Integrin subunit alpha 8 (Itga8), Rattus norvegicus [F7F1E3]

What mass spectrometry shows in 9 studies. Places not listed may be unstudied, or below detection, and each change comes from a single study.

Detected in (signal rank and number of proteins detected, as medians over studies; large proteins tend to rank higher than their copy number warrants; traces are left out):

* glomerulus [no. 450 of 6200 (1 study)]
* lung [no. 1400 of 7600 (2 studies, 810 to 1900)]
* bone marrow mesenchymal stromal cells [no. 2000 of 7300 (1 study)]
* kidney tubules [no. 1800 of 5900 (1 study)]
* cardiomyocyte-neuron co-culture [no. 1300 of 2500 (1 study)]
* cardiac fibroblasts [no. 1800 of 2800 (1 study)]
* heart [no. 4600 of 6700 (1 study)]

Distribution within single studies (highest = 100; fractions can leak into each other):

* lung 100, testis 6, kidney 6
* tumor cell spheroids 100, angiotumoroids 25

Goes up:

* angiotumoroids of primary rat breast tumor cells co-cultured with adipose-derived microvascular fragments in low-attachment culture vs spheroids of rat adipose-derived microvascular fragments grown in low-attachment culture; angiotumoroid (tumor cells plus microvascular fragments) vs microvascular fragment spheroid: quantified only in Angiotumoroid (n=4)
* neonatal rat ventricular myocytes in culture; Tbx18 transduction vs GFP transduction: 1.7× (n=5)

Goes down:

* angiotumoroids of primary rat breast tumor cells co-cultured with adipose-derived microvascular fragments in low-attachment culture vs spheroids of primary rat breast tumor cells grown in low-attachment culture; angiotumoroid (tumor cells plus microvascular fragments) vs tumor cell spheroid: 3.9× (n=4)

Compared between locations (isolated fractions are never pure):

* Rattus norvegicus; cardiac fibroblasts vs cardiomyocytes: quantified only in fibroblasts (n=3)
* Rattus norvegicus; tubules vs glomeruli, after ex vivo perifusion: 7.8× lower (n=3)
* Rattus norvegicus; lung vs kidney: 17× higher (n=4)